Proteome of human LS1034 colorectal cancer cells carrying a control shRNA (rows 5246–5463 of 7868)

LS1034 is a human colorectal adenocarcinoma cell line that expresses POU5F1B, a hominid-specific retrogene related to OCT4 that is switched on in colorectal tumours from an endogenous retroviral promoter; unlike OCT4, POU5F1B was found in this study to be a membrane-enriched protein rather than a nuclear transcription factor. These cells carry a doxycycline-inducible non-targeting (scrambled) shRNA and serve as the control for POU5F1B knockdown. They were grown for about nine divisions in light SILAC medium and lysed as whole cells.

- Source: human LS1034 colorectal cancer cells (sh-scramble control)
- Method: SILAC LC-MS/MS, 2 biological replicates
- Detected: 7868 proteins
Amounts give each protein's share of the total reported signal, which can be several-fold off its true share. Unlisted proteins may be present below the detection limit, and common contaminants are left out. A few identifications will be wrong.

| rank | gene | description | amount (ppm) |
| --- | --- | --- | --- |
| 5246 | MTERF4 | Transcription termination factor 4, mitochondrial | 8.8 |
| 5247 | NHSL1 | NHS-like protein 1 | 8.8 |
| 5248 | PCSK9 | Proprotein convertase subtilisin/kexin type 9 | 8.8 |
| 5249 | C2orf49 | Ashwin | 8.8 |
| 5250 | PIK3R1 | Phosphatidylinositol 3-kinase regulatory subunit alpha | 8.8 |
| 5251 | JMJD6 | Bifunctional arginine demethylase and lysyl-hydroxylase JMJD6 | 8.8 |
| 5252 | IQCA1 | Dynein regulatory complex protein 11 | 8.8 |
| 5253 | LRP1 | Prolow-density lipoprotein receptor-related protein 1 | 8.8 |
| 5254 | TMEM126B | Complex I assembly factor TMEM126B, mitochondrial | 8.8 |
| 5255 | C7orf25 | UPF0415 protein C7orf25 | 8.8 |
| 5256 | GTF2H1 | General transcription factor IIH subunit 1 | 8.8 |
| 5257 | SPNS1 | Protein spinster homolog 1 | 8.8 |
| 5258 | IRAK4 | Interleukin-1 receptor-associated kinase 4 | 8.8 |
| 5259 | HS2ST1 | Heparan sulfate 2-O-sulfotransferase 1 | 8.8 |
| 5260 | RWDD4 | RWD domain-containing protein 4 | 8.7 |
| 5261 | ORC1 | Origin recognition complex subunit 1 | 8.7 |
| 5262 | RBSN | Rabenosyn-5 | 8.7 |
| 5263 | MED6 | Mediator of RNA polymerase II transcription subunit 6 | 8.7 |
| 5264 | IGSF8 | Immunoglobulin superfamily member 8 | 8.7 |
| 5265 | KBTBD4 | Kelch repeat and BTB domain-containing protein 4 | 8.7 |
| 5266 | NFAT5 | Nuclear factor of activated T-cells 5 | 8.7 |
| 5267 | ARK2N | Protein ARK2N | 8.7 |
| 5268 | PMS2 | Mismatch repair endonuclease PMS2 | 8.7 |
| 5269 | IER3 | Immediate early response 3 | 8.7 |
| 5270 | TSEN2 | tRNA-splicing endonuclease subunit Sen2 | 8.7 |
| 5271 | PTPRE | Receptor-type tyrosine-protein phosphatase epsilon | 8.7 |
| 5272 | TMEM230 | Transmembrane protein 230 | 8.7 |
| 5273 | WDR62 | WD repeat-containing protein 62 | 8.7 |
| 5274 | IKBIP | Inhibitor of nuclear factor kappa-B kinase-interacting protein | 8.7 |
| 5275 | PHKG2 | Phosphorylase b kinase gamma catalytic chain, liver/testis isoform | 8.7 |
| 5276 | ACTR6 | Actin-related protein 6 | 8.7 |
| 5277 | MFSD6 | Major facilitator superfamily domain-containing protein 6 | 8.7 |
| 5278 | SAP130 | Histone deacetylase complex subunit SAP130 | 8.6 |
| 5279 | NAB2 | NGFI-A-binding protein 2 | 8.6 |
| 5280 | ZNF608 | Zinc finger protein 608 | 8.6 |
| 5281 | DPY19L1 | Protein C-mannosyl-transferase DPY19L1 | 8.6 |
| 5282 | MGMT | Methylated-DNA--protein-cysteine methyltransferase | 8.6 |
| 5283 | RNPC3 | RNA-binding region-containing protein 3 | 8.6 |
| 5284 | PURB | Transcriptional regulator protein Pur-beta | 8.6 |
| 5285 | SLC7A6OS | Probable RNA polymerase II nuclear localization protein SLC7A6OS | 8.6 |
| 5286 | NDUFB1 | NADH dehydrogenase [ubiquinone] 1 beta subcomplex subunit 1 | 8.6 |
| 5287 | RBM33 | RNA-binding protein 33 | 8.6 |
| 5288 | PANK2 | Pantothenate kinase 2, mitochondrial | 8.6 |
| 5289 | ATP5ME | ATP synthase F(0) complex subunit e, mitochondrial | 8.6 |
| 5290 | BRD1 | Bromodomain-containing protein 1 | 8.6 |
| 5291 | BSPRY | B box and SPRY domain-containing protein | 8.6 |
| 5292 | NCR3LG1 | Natural cytotoxicity triggering receptor 3 ligand 1 | 8.6 |
| 5293 | B4GAT1 | Beta-1,4-glucuronyltransferase 1 | 8.6 |
| 5294 | MCRS1 | Microspherule protein 1 | 8.6 |
| 5295 | DCAF10 | DDB1- and CUL4-associated factor 10 | 8.6 |
| 5296 | TJAP1 | Tight junction-associated protein 1 | 8.6 |
| 5297 | TYW1/TYW1B | S-adenosyl-L-methionine-dependent tRNA 4-demethylwyosine synthase TYW1 | 8.5 |
| 5298 | NDOR1 | NADPH-dependent diflavin oxidoreductase 1 | 8.5 |
| 5299 | GNPDA2 | Glucosamine-6-phosphate deaminase 2 | 8.5 |
| 5300 | LPIN2 | Phosphatidate phosphatase LPIN2 | 8.5 |
| 5301 | CDX1 | Homeobox protein CDX-1 | 8.5 |
| 5302 | SPAG7 | Sperm-associated antigen 7 | 8.5 |
| 5303 | KMT2B | Histone-lysine N-methyltransferase 2B | 8.5 |
| 5304 | KCTD10 | BTB/POZ domain-containing adapter for CUL3-mediated RhoA degradation protein 3 | 8.5 |
| 5305 | PSTPIP2 | Proline-serine-threonine phosphatase-interacting protein 2 | 8.5 |
| 5306 | REPIN1 | DNA-binding protein REPIN1 | 8.5 |
| 5307 | DGUOK | Deoxyguanosine kinase, mitochondrial | 8.5 |
| 5308 | ITFG1 | T-cell immunomodulatory protein | 8.5 |
| 5309 | DCAF16 | DDB1- and CUL4-associated factor 16 | 8.5 |
| 5310 | BLOC1S1 | Biogenesis of lysosome-related organelles complex 1 subunit 1 | 8.5 |
| 5311 | AMBRA1 | Activating molecule in BECN1-regulated autophagy protein 1 | 8.4 |
| 5312 | TMEM68 | DGAT1/2-independent enzyme synthesizing storage lipids | 8.4 |
| 5313 | CEP85 | Centrosomal protein of 85 kDa | 8.4 |
| 5314 | C1GALT1 | Glycoprotein-N-acetylgalactosamine 3-beta-galactosyltransferase 1 | 8.4 |
| 5315 | ARAP2 | Arf-GAP with Rho-GAP domain, ANK repeat and PH domain-containing protein 2 | 8.4 |
| 5316 | TMEM38B | Trimeric intracellular cation channel type B | 8.4 |
| 5317 | XYLB | Xylulose kinase | 8.4 |
| 5318 | KDSR | 3-ketodihydrosphingosine reductase | 8.4 |
| 5319 | BCAP29 | B-cell receptor-associated protein 29 | 8.4 |
| 5320 | ACSM3 | Acyl-coenzyme A synthetase ACSM3, mitochondrial | 8.4 |
| 5321 | SEPSECS | O-phosphoseryl-tRNA(Sec) selenium transferase | 8.4 |
| 5322 | SIKE1 | Suppressor of IKBKE 1 | 8.4 |
| 5323 | CEP192 | Centrosomal protein of 192 kDa | 8.4 |
| 5324 | CDCA5 | Sororin | 8.4 |
| 5325 | FAM76B | Protein FAM76B | 8.4 |
| 5326 | GMNN | Geminin | 8.4 |
| 5327 | EXPH5 | Exophilin-5 | 8.4 |
| 5328 | PDCL | Phosducin-like protein | 8.3 |
| 5329 | ADAT1 | tRNA-specific adenosine deaminase 1 | 8.3 |
| 5330 | TMPPE | Transmembrane protein with metallophosphoesterase domain | 8.3 |
| 5331 | VTI1A | Vesicle transport through interaction with t-SNAREs homolog 1A | 8.3 |
| 5332 | SYF2 | Pre-mRNA-splicing factor SYF2 | 8.3 |
| 5333 | TARS3 | Threonine--tRNA ligase 2, cytoplasmic | 8.3 |
| 5334 | KATNA1 | Katanin p60 ATPase-containing subunit A1 | 8.3 |
| 5335 | MSRB2 | Methionine-R-sulfoxide reductase B2, mitochondrial | 8.3 |
| 5336 | TMEM135 | Transmembrane protein 135 | 8.3 |
| 5337 | ODF2 | Outer dense fiber protein 2 | 8.3 |
| 5338 | CRELD1 | Protein disulfide isomerase CRELD1 | 8.3 |
| 5339 | NAT1 | Arylamine N-acetyltransferase 1 | 8.3 |
| 5340 | PAXIP1 | PAX-interacting protein 1 | 8.3 |
| 5341 | BAP1 | Ubiquitin carboxyl-terminal hydrolase BAP1 | 8.3 |
| 5342 | CAVIN1 | Caveolae-associated protein 1 | 8.2 |
| 5343 | MPC2 | Mitochondrial pyruvate carrier 2 | 8.2 |
| 5344 | CIZ1 | Cip1-interacting zinc finger protein | 8.2 |
| 5345 | ASH1L | Histone-lysine N-methyltransferase ASH1L | 8.2 |
| 5346 | TMEM201 | Transmembrane protein 201 | 8.2 |
| 5347 | RBL1 | Retinoblastoma-like protein 1 | 8.2 |
| 5348 | ANO6 | Anoctamin-6 | 8.2 |
| 5349 | DR1 | Protein Dr1 | 8.2 |
| 5350 | GAB1 | GRB2-associated-binding protein 1 | 8.2 |
| 5351 | TMEM63B | Mechanosensitive cation channel TMEM63B | 8.2 |
| 5352 | TRIAP1 | TP53-regulated inhibitor of apoptosis 1 | 8.2 |
| 5353 | CCDC12 | Coiled-coil domain-containing protein 12 | 8.2 |
| 5354 | TLR3 | Toll-like receptor 3 | 8.1 |
| 5355 | PLBD1 | Phospholipase B-like 1 | 8.1 |
| 5356 | PLB1 | Phospholipase B1, membrane-associated | 8.1 |
| 5357 | GTPBP8 | GTP-binding protein 8 | 8.1 |
| 5358 | PCNT | Pericentrin | 8.1 |
| 5359 | OGFOD3 | 2-oxoglutarate and iron-dependent oxygenase domain-containing protein 3 | 8.1 |
| 5360 | PLEKHA1 | Pleckstrin homology domain-containing family A member 1 | 8.1 |
| 5361 | HSPBAP1 | HSPB1-associated protein 1 | 8.1 |
| 5362 | HEATR6 | HEAT repeat-containing protein 6 | 8.1 |
| 5363 | STING1 | Stimulator of interferon genes protein | 8.1 |
| 5364 | GSPT2 | Eukaryotic peptide chain release factor GTP-binding subunit ERF3B | 8.1 |
| 5365 | PLEK | Pleckstrin | 8.1 |
| 5366 | GDPGP1 | GDP-D-glucose phosphorylase 1 | 8.1 |
| 5367 | INO80C | INO80 complex subunit C | 8 |
| 5368 | UBE2J1 | Ubiquitin-conjugating enzyme E2 J1 | 8 |
| 5369 | BTK | Tyrosine-protein kinase BTK | 8 |
| 5370 | KANK2 | KN motif and ankyrin repeat domain-containing protein 2 | 8 |
| 5371 | C2CD2L | Phospholipid transfer protein C2CD2L | 8 |
| 5372 | SLC9A1 | Sodium/hydrogen exchanger 1 | 8 |
| 5373 | RAB19 | Ras-related protein Rab-19 | 8 |
| 5374 | PGK2 | Phosphoglycerate kinase 2 | 8 |
| 5375 | HAUS7 | HAUS augmin-like complex subunit 7 | 8 |
| 5376 | FBXO28 | F-box only protein 28 | 8 |
| 5377 | FANCA | Fanconi anemia group A protein | 8 |
| 5378 | ZFP91 | E3 ubiquitin-protein ligase ZFP91 | 8 |
| 5379 | MEN1 | Menin | 8 |
| 5380 | GALNS | N-acetylgalactosamine-6-sulfatase | 8 |
| 5381 | LAMTOR5 | Ragulator complex protein LAMTOR5 | 8 |
| 5382 | TNRC6A | Trinucleotide repeat-containing gene 6A protein | 8 |
| 5383 | OMA1 | Metalloendopeptidase OMA1, mitochondrial | 8 |
| 5384 | ZFYVE16 | Zinc finger FYVE domain-containing protein 16 | 8 |
| 5385 | RMI1 | RecQ-mediated genome instability protein 1 | 8 |
| 5386 | HOXB9 | Homeobox protein Hox-B9 | 8 |
| 5387 | NRP2 | Neuropilin-2 | 7.9 |
| 5388 | CHKA | Choline kinase alpha | 7.9 |
| 5389 | GABPB1 | GA-binding protein subunit beta-1 | 7.9 |
| 5390 | RAP1A | Ras-related protein Rap-1A | 7.9 |
| 5391 | GULP1 | PTB domain-containing engulfment adapter protein 1 | 7.9 |
| 5392 | BMP4 | Bone morphogenetic protein 4 | 7.9 |
| 5393 | WWOX | WW domain-containing oxidoreductase | 7.9 |
| 5394 | CLN6 | Ceroid-lipofuscinosis neuronal protein 6 | 7.9 |
| 5395 | OSBPL5 | Oxysterol-binding protein-related protein 5 | 7.9 |
| 5396 | SUDS3 | Sin3 histone deacetylase corepressor complex component SDS3 | 7.9 |
| 5397 | TMC4 | Voltage-gated chloride channel TMC4 | 7.9 |
| 5398 | DOK1 | Docking protein 1 | 7.9 |
| 5399 | TMEM30A | Cell cycle control protein 50A | 7.9 |
| 5400 | LEKR1 | Protein LEKR1 | 7.9 |
| 5401 | TMEM30B | Cell cycle control protein 50B | 7.9 |
| 5402 | CTSL | Procathepsin L | 7.9 |
| 5403 | TIPIN | TIMELESS-interacting protein | 7.9 |
| 5404 | PAX6 | Paired box protein Pax-6 | 7.9 |
| 5405 | GIT2 | ARF GTPase-activating protein GIT2 | 7.9 |
| 5406 | CTNNAL1 | Alpha-catulin | 7.9 |
| 5407 | PRUNE1 | Exopolyphosphatase PRUNE1 | 7.9 |
| 5408 | ITPKA | Inositol-trisphosphate 3-kinase A | 7.9 |
| 5409 | TXNDC15 | Thioredoxin domain-containing protein 15 | 7.9 |
| 5410 | UBL7 | Ubiquitin-like protein 7 | 7.8 |
| 5411 | COMMD1 | COMM domain-containing protein 1 | 7.8 |
| 5412 | FA2H | Fatty acid 2-hydroxylase | 7.8 |
| 5413 | PABPC3 | Polyadenylate-binding protein 3 | 7.8 |
| 5414 | LPCAT1 | Lysophosphatidylcholine acyltransferase 1 | 7.8 |
| 5415 | SMG7 | Nonsense-mediated mRNA decay factor SMG7 | 7.8 |
| 5416 | FBXO9 | F-box only protein 9 | 7.8 |
| 5417 | TSEN54 | tRNA-splicing endonuclease subunit Sen54 | 7.8 |
| 5418 | DOCK8 | Dedicator of cytokinesis protein 8 | 7.8 |
| 5419 | CCNC | Cyclin-C | 7.8 |
| 5420 | SLC35E1 | Solute carrier family 35 member E1 | 7.8 |
| 5421 | AIF1L | Allograft inflammatory factor 1-like | 7.8 |
| 5422 | LIMD1 | LIM domain-containing protein 1 | 7.8 |
| 5423 | UBE2L6 | Ubiquitin/ISG15-conjugating enzyme E2 L6 | 7.8 |
| 5424 | KCTD3 | BTB/POZ domain-containing protein KCTD3 | 7.8 |
| 5425 | RABIF | Guanine nucleotide exchange factor MSS4 | 7.8 |
| 5426 | SNX11 | Sorting nexin-11 | 7.8 |
| 5427 | P4HTM | Transmembrane prolyl 4-hydroxylase | 7.8 |
| 5428 | GORASP1 | Golgi reassembly-stacking protein 1 | 7.7 |
| 5429 | ATP9A | Probable phospholipid-transporting ATPase IIA | 7.7 |
| 5430 | NRBF2 | Nuclear receptor-binding factor 2 | 7.7 |
| 5431 | TAGLN | Transgelin | 7.7 |
| 5432 | B3GLCT | Beta-1,3-glucosyltransferase | 7.7 |
| 5433 | CLCN2 | Chloride channel protein 2 | 7.7 |
| 5434 | MT-ND5 | NADH-ubiquinone oxidoreductase chain 5 | 7.7 |
| 5435 | IFT81 | Intraflagellar transport protein 81 homolog | 7.7 |
| 5436 | SLU7 | Pre-mRNA-splicing factor SLU7 | 7.7 |
| 5437 | SELENOH | Selenoprotein H | 7.7 |
| 5438 | PDSS1 | All trans-polyprenyl-diphosphate synthase PDSS1 | 7.7 |
| 5439 | HINT3 | Adenosine 5'-monophosphoramidase HINT3 | 7.7 |
| 5440 | C1orf122 | Uncharacterized protein C1orf122 | 7.7 |
| 5441 | PDRG1 | p53 and DNA damage-regulated protein 1 | 7.7 |
| 5442 | FCHO2 | F-BAR domain only protein 2 | 7.7 |
| 5443 | TMEM41B | Transmembrane protein 41B | 7.7 |
| 5444 | TCEAL4/TCEAL2 | Transcription elongation factor A protein-like 4 | 7.7 |
| 5445 | UNC13B | Protein unc-13 homolog B | 7.6 |
| 5446 | ZBTB11 | Zinc finger and BTB domain-containing protein 11 | 7.6 |
| 5447 | DBN1 | Drebrin | 7.6 |
| 5448 | MFSD10 | Major facilitator superfamily domain-containing protein 10 | 7.6 |
| 5449 | DGKA | Diacylglycerol kinase alpha | 7.6 |
| 5450 | FGFBP1 | Fibroblast growth factor-binding protein 1 | 7.6 |
| 5451 | DOCK4 | Dedicator of cytokinesis protein 4 | 7.6 |
| 5452 | MED18 | Mediator of RNA polymerase II transcription subunit 18 | 7.6 |
| 5453 | KDM6A | Lysine-specific demethylase 6A | 7.6 |
| 5454 | ALG6 | Dolichyl pyrophosphate Man9GlcNAc2 alpha-1,3-glucosyltransferase | 7.6 |
| 5455 | GON7 | EKC/KEOPS complex subunit GON7 | 7.6 |
| 5456 | L3MBTL3 | Lethal(3)malignant brain tumor-like protein 3 | 7.6 |
| 5457 | MTO1 | 5-taurinomethyluridine-[tRNA] synthase subunit MTO1, mitochondrial | 7.6 |
| 5458 | KANSL3 | KAT8 regulatory NSL complex subunit 3 | 7.6 |
| 5459 | PLD3 | 5'-3' exonuclease PLD3 | 7.6 |
| 5460 | GDAP1 | Ganglioside-induced differentiation-associated protein 1 | 7.6 |
| 5461 | PBLD | Phenazine biosynthesis-like domain-containing protein | 7.6 |
| 5462 | MAP3K2 | Mitogen-activated protein kinase kinase kinase 2 | 7.6 |
| 5463 | TOP3B | DNA topoisomerase 3-beta-1 | 7.6 |